**Small-molecule and lipid content of mouse epididymal white fat collected after cervical dislocation**

Epididymal white adipose tissue was taken from fasted adult male C57BL/6J mice within minutes of death by cervical dislocation and extracted for untargeted metabolomics by HILIC LC-MS in negative ion mode. Cervical dislocation kills without drugs, so this tissue serves as a reference for how collection methods affect adipose metabolites.

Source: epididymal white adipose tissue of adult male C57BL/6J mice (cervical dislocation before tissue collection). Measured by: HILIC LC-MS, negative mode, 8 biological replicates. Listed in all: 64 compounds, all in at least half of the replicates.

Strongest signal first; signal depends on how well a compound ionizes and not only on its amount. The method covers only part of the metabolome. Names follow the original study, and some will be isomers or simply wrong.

rank,name
1,Oleic acid
2,Palmitic acid
3,Stearic acid
4,PI 38:4
5,Taurine
6,PS 40:6
7,Lactic acid
8,Pantothenic acid
9,myo-Inositol
10,PC 34:2
11,PE O-38:6
12,Hypoxanthine
13,PE 40:6
14,Arginine
15,N-Acetylornithine
16,PE 38:4
17,Glutathione
18,Citric acid
19,Glutamine
20,PS 38:4
21,Malic acid
22,Leucine or Isoleucine
23,PE 38:6
24,Gluconic acid
25,PE O-40:6
26,AMP
27,Glutamic acid
28,4-Aminobenzoic acid or Anthranilic acid
29,PC 36:4
30,Alanine
31,ADP
32,Valine
33,Acetoacetic acid
34,Phenylalanine
35,Uracil
36,Succinic acid
37,Uridine
38,Aspartic acid
39,Tryptophan
40,Serine
41,PC 38:6
42,Tyrosine
43,Proline
44,Threonine
45,Glycine
46,Histidine
47,NAD+
48,Methionine
49,Xanthine
50,Adenine
51,ATP
52,Lysine
53,Glutathione disulfide
54,Hexose phosphate
55,Asparagine
56,Citrulline
57,Glycerol 3-phosphate
58,Ribulose 5-phosphate or Ribose 5-phosphate
59,2-Oxoglutaric acid
60,Phosphocreatine
61,3-Phosphoglyceric acid
62,Guanine
63,Xanthosine
64,Ornithine

Oleic, palmitic and stearic acids lead the list, as expected for a tissue whose cells store triglycerides built largely from these chains. Free fatty acids can also be released by lipolysis during the minutes between death and freezing.